## 5571397 (Aldehyde dehydrogenase), Aedes aegypti

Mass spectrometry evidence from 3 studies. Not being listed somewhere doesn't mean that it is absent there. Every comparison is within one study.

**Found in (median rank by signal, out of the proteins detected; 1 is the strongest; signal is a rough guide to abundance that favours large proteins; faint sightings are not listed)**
- testis (Aedes aegypti with Wolbachia pipientis): no. 65 of 2400 (1 study)
- embryo (Aedes aegypti with Wolbachia pipientis): no. 70 of 1000 (1 study)
- larva: no. 120 of 860 (1 study)
- Aag-2 cells: no. 240 of 1400 (1 study)
- Aag-2 cells (Aedes aegypti with Chikungunya virus): no. 240 of 1300 (1 study)
- adult female: no. 250 of 450 (1 study)